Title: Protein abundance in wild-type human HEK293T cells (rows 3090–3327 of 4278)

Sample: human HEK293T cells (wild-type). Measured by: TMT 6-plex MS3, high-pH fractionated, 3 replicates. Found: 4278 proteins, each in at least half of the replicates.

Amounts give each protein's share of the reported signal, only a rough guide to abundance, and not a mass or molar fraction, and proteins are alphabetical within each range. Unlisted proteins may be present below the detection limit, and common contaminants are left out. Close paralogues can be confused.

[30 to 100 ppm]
AK6 [Q9Y3D8]; ALG5 [Q9Y673]; ARHGAP5 [Q13017]; ARID3B [Q8IVW6]; ARMCX3 [Q9UH62]; ATF7 [P17544]; BRD8 [Q9H0E9]; BUB1 [O43683]; CAAP1 [Q9H8G2]; CC2D1B [Q5T0F9]; CCDC9 [Q9Y3X0]; CCNB2 [O95067]; CDC42BPB [Q9Y5S2]; CEP43 [O95684]; CEP97 [Q8IW35]; CEPT1 [Q9Y6K0]; CHDH [Q8NE62]; DCAKD [Q8WVC6]; DDX19B [Q9UMR2]; DHPS [P49366]; DNAJC11 [Q9NVH1]; DUSP3 [P51452]; EEFSEC [P57772]; EMC10 [Q5UCC4]; ERBIN [Q96RT1].
ERCC6L [Q2NKX8]; FLNC [Q14315]; GALNT7 [Q86SF2]; GDPD1 [Q8N9F7]; GEMIN6 [Q8WXD5]; GGA2 [Q9UJY4]; GOLGA7 [Q7Z5G4]; GSR [P00390]; HAGH [Q16775]; HERC5 [Q9UII4]; IFT25 [Q9Y547]; IGBP1 [P78318]; KCTD5 [Q9NXV2]; KGD4 [P82909]; KHDC4 [Q7Z7F0]; LEO1 [Q8WVC0]; LLPH [Q9BRT6]; LRCH2 [Q5VUJ6]; M6PR [P20645]; MAP3K7 [O43318]; MCM3AP [O60318]; MOB4 [Q9Y3A3]; MPRIP [Q6WCQ1]; MT-ND1 [P03886]; MYEF2 [Q9P2K5].
NABP2 [Q9BQ15]; NAV1 [Q8NEY1]; NDUFS4 [O43181]; NFX1 [Q12986]; NRBP1 [Q9UHY1]; NRF1 [Q16656]; NSD2 [O96028]; NUDT15 [Q9NV35]; OS9 [Q13438]; PALLD [Q8WX93]; PARVB [Q9HBI1]; PDCD4 [Q53EL6]; PDIA5 [Q14554]; PEPD [P12955]; PGGT1B [P53609]; PGM2L1 [Q6PCE3]; PINX1 [Q96BK5]; POLR3D [P05423]; POLR3F [Q9H1D9]; PSMB1 [P20618]; PSMB3 [P49720]; PTER [Q96BW5]; PTGR2 [Q8N8N7]; RAB24 [Q969Q5]; RABL3 [Q5HYI8].
RARS2 [Q5T160]; RELA [Q04206]; RIOK2 [Q9BVS4]; RNF138 [Q8WVD3]; RPL26L1 [Q9UNX3]; RPP38 [P78345]; RPTOR [Q8N122]; SAP130 [Q9H0E3]; SASS6 [Q6UVJ0]; SEC24A [O95486]; SEPHS1 [P49903]; SETD2 [Q9BYW2]; SGPL1 [O95470]; SMG1 [Q96Q15]; SNRPG [P62308]; SREK1 [Q8WXA9]; SRP19 [P09132]; SYNRG [Q9UMZ2]; TACC2 [O95359]; TADA3 [O75528]; TBL1XR1 [Q9BZK7]; THOC5 [Q13769]; TMED8 [Q6PL24]; TNRC6B [Q9UPQ9]; TP53BP2 [Q13625].
TRMT2A [Q8IZ69]; TRMT5 [Q32P41]; TSC2 [P49815]; UBA5 [Q9GZZ9]; UBE2H [P62256]; UBQLN4 [Q9NRR5]; UBR2 [Q8IWV8]; UIMC1 [Q96RL1]; USP33 [Q8TEY7]; WAC [Q9BTA9]; WDR24 [Q96S15]; WDR91 [A4D1P6]; YEATS4 [O95619]; ZCCHC9 [Q8N567]; ZNF330 [Q9Y3S2]; ZNF687 [Q8N1G0]; ZWINT [O95229]; ZZZ3 [Q8IYH5].

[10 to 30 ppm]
ABL2 [P42684]; ACAD11 [Q709F0]; ACADVL [P49748]; ADAM10 [O14672]; ADD3 [Q9UEY8]; ADPGK [Q9BRR6]; AKR1B15 [C9JRZ8]; ALG6 [Q9Y672]; ANAPC16 [Q96DE5].
ARIH2 [O95376]; ARL6 [Q9H0F7]; ASPM [Q8IZT6]; ATG9A [Q7Z3C6]; ATP6AP1 [Q15904]; BAG1 [Q99933]; BCAS3 [Q9H6U6]; BCL2L13 [Q9BXK5]; BCS1L [Q9Y276].
BTF3L4 [Q96K17]; CAMKK1 [Q8N5S9]; CCDC22 [O60826]; CDC16 [Q13042]; CDKAL1 [Q5VV42]; CEP162 [Q5TB80]; CERS6 [Q6ZMG9]; CHMP2A [O43633]; CHURC1 [Q8WUH1].
CIAO2B [Q9Y3D0]; CLGN [O14967]; COQ8A [Q8NI60]; DAG1 [Q14118]; DAP [P51397]; DHCR7 [Q9UBM7]; DHRS4 [Q9BTZ2]; DNAJC21 [Q5F1R6]; DPH2 [Q9BQC3].
ECE1 [P42892]; ELAVL2 [Q12926]; EXOC2 [Q96KP1]; EXOSC4 [Q9NPD3]; FAM118B [Q9BPY3]; FASTKD2 [Q9NYY8]; FECH [P22830]; GAR1 [Q9NY12]; GCC2 [Q8IWJ2].
GCLC [P48506]; GK3 [Q14409]; GNAI3 [P08754]; GSPT2 [Q8IYD1]; GTF2E1 [P29083]; GXYLT1 [Q4G148]; H3C15 [Q71DI3]; HIP1 [O00291]; HLA-C [P10321].
HOMER2 [Q9NSB8]; HSF1 [Q00613]; IKBKG [Q9Y6K9]; IRF2BP1 [Q8IU81]; KEAP1 [Q14145]; L3HYPDH [Q96EM0]; LIMD1 [Q9UGP4]; LNPK [Q9C0E8]; LPP [Q93052].
LSS [P48449]; MAN2B1 [O00754]; MAP7 [Q14244]; MCM9 [Q9NXL9]; MED29 [Q9NX70]; MNAT1 [P51948]; MRPL21 [Q7Z2W9]; MRPS21 [P82921]; MSL1 [Q68DK7].
MTMR1 [Q13613]; MZT2B [Q6NZ67]; NAA35 [Q5VZE5]; NCK1 [P16333]; NDUFB9 [Q9Y6M9]; NR2F1 [P10589]; PATL1 [Q86TB9]; PMF1 [Q6P1K2]; PPP2R1B [P30154].
PPP6R1 [Q9UPN7]; PRKAR1A [P10644]; PSTPIP2 [Q9H939]; PTPRF [P10586]; RAB23 [Q9ULC3]; RAB8B [Q92930]; RAD23A [P54725]; RREB1 [Q92766]; RRP8 [O43159].
RUFY3 [Q7L099]; SCAF8 [Q9UPN6]; SCOC [Q9UIL1]; SKA1 [Q96BD8]; SNX9 [Q9Y5X1]; SSNA1 [O43805]; STAMBP [O95630]; STIM1 [Q13586]; TADA1 [Q96BN2].
TBK1 [Q9UHD2]; TENT4B [Q8NDF8]; TERF2 [Q15554]; TLK1 [Q9UKI8]; TMEM205 [Q6UW68]; TPD52L1 [Q16890]; TRAPPC2L [Q9UL33]; TRIM27 [P14373]; TSEN15 [Q8WW01].
UFM1 [P61960]; UFSP2 [Q9NUQ7]; UQCC1 [Q9NVA1]; VPS52 [Q8N1B4]; WBP2 [Q969T9]; WDR4 [P57081]; WRNIP1 [Q96S55]; YOD1 [Q5VVQ6]; ZBTB10 [Q96DT7].
ZMYM3 [Q14202]; ZNF24 [P17028]; ZNF823 [P16415].